== PPP1R3B protein phosphatase 1 regulatory subunit 3B, Sus scrofa ==

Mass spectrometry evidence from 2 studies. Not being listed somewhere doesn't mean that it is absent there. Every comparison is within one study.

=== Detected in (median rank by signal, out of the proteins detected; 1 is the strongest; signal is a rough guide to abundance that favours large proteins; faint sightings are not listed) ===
longissimus dorsi muscle — #2800 of 5100 (1 study)

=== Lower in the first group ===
born to hyperglycemic mothers vs born to normoglycemic mothers — liver of 3-day-old wild-type piglets — 1.6x (n=9)
6 months vs 0 months old, small-body Lijiang pigs — longissimus dorsi muscle of small-body Lijiang pigs — 2.1x (n=3)